Retrograde regulation protein 3 (RTG3) in Saccharomyces cerevisiae

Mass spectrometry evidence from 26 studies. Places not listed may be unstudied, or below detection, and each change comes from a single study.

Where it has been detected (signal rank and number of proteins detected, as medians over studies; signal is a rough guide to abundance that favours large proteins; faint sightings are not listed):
* colonies	rank 1300 of 2500 (1 study)
* cultured cells	rank 2400 of 4100 (18 studies, middle half 1800 to 2800)

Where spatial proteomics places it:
* cytosol (UniProt gives nucleus)	yeast cells

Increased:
* prior heat shock vs no heat shock, 1 h glucose starvation — haploid Saccharomyces cerevisiae cells grown in SCD medium — 1.6-fold (n=4)

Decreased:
* Zeocin vs untreated, in wild-type cells — chromatin fraction of alpha-factor G1-arrested Saccharomyces cerevisiae cells — 2.2-fold (n=3)
* 2 h glycerol at 37°C vs glucose, wild type — Saccharomyces cerevisiae BY4741 cells — 1.5-fold (n=4)
* atg13 deletion vs wild type, both under nitrogen starvation — Saccharomyces cerevisiae W303-derived yeast cells — 1.6-fold (n=3)
* atg13 pho81 double deletion vs wild type, both under nitrogen starvation — Saccharomyces cerevisiae W303-derived yeast cells — 1.8-fold (n=3)

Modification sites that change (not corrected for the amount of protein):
* S123 phosphorylation (P38165): rapamycin for 1 h vs untreated, in npr1 deletion cells — Saccharomyces cerevisiae cells grown in synthetic dextrose complete medium — 1.9-fold lower (n=3)
* S123 phosphorylation (P38165): PKA inhibitor vs untreated, in exponential growth — Saccharomyces cerevisiae cells grown in SD medium — 3.3-fold higher (n=3)
* S126 phosphorylation (P38165): PKA inhibitor vs untreated, in exponential growth — Saccharomyces cerevisiae cells grown in SD medium — 3.9-fold higher (n=3)
* S126 phosphorylation (P38165): starvation vs exponential growth — Saccharomyces cerevisiae BY4741 cells — 1.7-fold lower (n=2)
* S135 phosphorylation (P38165): rapamycin for 1 h vs untreated, in npr1 deletion cells — Saccharomyces cerevisiae cells grown in synthetic dextrose complete medium — 9.9-fold lower (n=3)
* S142 phosphorylation (P38165): rapamycin for 1 h vs untreated, in npr1 deletion cells — Saccharomyces cerevisiae cells grown in synthetic dextrose complete medium — 1.6-fold higher (n=3)
* S142 phosphorylation (P38165): 8 days of starvation vs exponential growth, both untreated — Saccharomyces cerevisiae cells grown in SD medium — 3.5-fold lower (n=3)
* S227 phosphorylation (P38165): starvation vs exponential growth — Saccharomyces cerevisiae BY4741 cells — 5.2-fold lower (n=2)
* S230 phosphorylation (P38165): nitrogen starvation vs exponential growth, wild type — Saccharomyces cerevisiae wild-type cells grown in synthetic dextrose complete medium — 1.6-fold higher (n=6)
* S230 phosphorylation (P38165): starvation vs exponential growth — Saccharomyces cerevisiae BY4741 cells — 4.3-fold lower (n=2)
* S236 phosphorylation (P38165): PKA inhibitor vs untreated, in exponential growth — Saccharomyces cerevisiae cells grown in SD medium — 3.6-fold higher (n=3)
* S236 phosphorylation (P38165): starvation vs exponential growth — Saccharomyces cerevisiae BY4741 cells — 7.2-fold lower (n=2)
* S240 phosphorylation (P38165): nitrogen starvation vs exponential growth, wild type — Saccharomyces cerevisiae wild-type cells grown in synthetic dextrose complete medium — 2-fold higher (n=6)
* S241 phosphorylation (P38165): nitrogen starvation vs exponential growth, wild type — Saccharomyces cerevisiae wild-type cells grown in synthetic dextrose complete medium — 1.8-fold higher (n=6)
* S241 phosphorylation (P38165): starvation vs exponential growth — Saccharomyces cerevisiae BY4741 cells — 3.4-fold lower (n=2)
* S246 phosphorylation (P38165): rapamycin for 1 h vs untreated, in npr1 deletion cells — Saccharomyces cerevisiae cells grown in synthetic dextrose complete medium — 1.6-fold lower (n=3)
* S246 phosphorylation (P38165): starvation vs exponential growth — Saccharomyces cerevisiae BY4741 cells — 3.7-fold higher (n=2)
* S256 phosphorylation (P38165): rapamycin for 1 h vs untreated, in npr1 deletion cells — Saccharomyces cerevisiae cells grown in synthetic dextrose complete medium — 1.7-fold higher (n=3)
* S256 phosphorylation (P38165): starvation vs exponential growth — Saccharomyces cerevisiae BY4741 cells — 2.4-fold higher (n=2)
* S269 phosphorylation (P38165): starvation vs exponential growth — Saccharomyces cerevisiae BY4741 cells — 3.8-fold lower (n=2)
* S279 phosphorylation (P38165): rapamycin for 1 h vs untreated, in npr1 deletion cells — Saccharomyces cerevisiae cells grown in synthetic dextrose complete medium — 1.7-fold lower (n=3)
* S279 phosphorylation (P38165): starvation vs exponential growth — Saccharomyces cerevisiae BY4741 cells — 2.6-fold higher (n=2)
* S376 phosphorylation (P38165): rapamycin for 1 h vs untreated, in npr1 deletion cells — Saccharomyces cerevisiae cells grown in synthetic dextrose complete medium — 1.8-fold higher (n=3)
* S455 phosphorylation (P38165): rapamycin for 1 h vs untreated, in npr1 deletion cells — Saccharomyces cerevisiae cells grown in synthetic dextrose complete medium — 2-fold lower (n=3)
* S81 phosphorylation (P38165): nitrogen starvation vs exponential growth, wild type — Saccharomyces cerevisiae wild-type cells grown in synthetic dextrose complete medium — 2.2-fold lower (n=6)
* T150 phosphorylation (P38165): nitrogen starvation vs exponential growth, wild type — Saccharomyces cerevisiae wild-type cells grown in synthetic dextrose complete medium — 1.6-fold higher (n=6)
* T252 phosphorylation (P38165): nitrogen starvation vs exponential growth, wild type — Saccharomyces cerevisiae wild-type cells grown in synthetic dextrose complete medium — 1.8-fold lower (n=6)
* T252 phosphorylation (P38165): starvation vs exponential growth — Saccharomyces cerevisiae BY4741 cells — 9.3-fold higher (n=2)
* T278 phosphorylation (P38165): rapamycin for 1 h vs untreated, in npr1 deletion cells — Saccharomyces cerevisiae cells grown in synthetic dextrose complete medium — 3.2-fold lower (n=3)
* T278 phosphorylation (P38165): nitrogen starvation vs exponential growth, wild type — Saccharomyces cerevisiae wild-type cells grown in synthetic dextrose complete medium — 1.7-fold lower (n=6)
* T56 phosphorylation (P38165): rapamycin for 1 h vs untreated, in npr1 deletion cells — Saccharomyces cerevisiae cells grown in synthetic dextrose complete medium — 2.5-fold higher (n=3)
* T56 phosphorylation (P38165): 8 days of starvation vs exponential growth, both untreated — Saccharomyces cerevisiae cells grown in SD medium — 16-fold higher (n=3)